Title: P49087 (V-type proton ATPase catalytic subunit A) in Zea mays

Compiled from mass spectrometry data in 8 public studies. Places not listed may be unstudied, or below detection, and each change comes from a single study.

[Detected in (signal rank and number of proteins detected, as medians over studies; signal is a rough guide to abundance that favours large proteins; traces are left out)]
root (Zea mays with Herbaspirillum seropedicae) [no. 64 of 1000 (1 study)]
root [no. 83 of 1000 (4 studies, 33 to 120)]
leaf [no. 120 of 1400 (2 studies, 110 to 140)]
callus [no. 540 of 1400 (1 study)]
embryo [no. 810 of 1700 (1 study)]

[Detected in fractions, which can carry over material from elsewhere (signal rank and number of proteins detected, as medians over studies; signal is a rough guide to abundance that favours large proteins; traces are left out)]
leaf, depleted of abundant proteins [no. 300 of 2100 (1 study)]
root apoplast, apoplastic fluid [no. 230 of 1200 (1 study)]

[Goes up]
callus induced from immature embryo (one month) vs immature embryo, in callus induced in culture from immature zygotic embryos of maize Tuxpeño VS-535 vs immature zygotic embryos of maize Tuxpeño VS-535: 2× (n=3)

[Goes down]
mature embryo vs immature embryo, in mature zygotic embryos of maize Tuxpeño VS-535 vs immature zygotic embryos of maize Tuxpeño VS-535: quantified only in Immature embryo (n=3)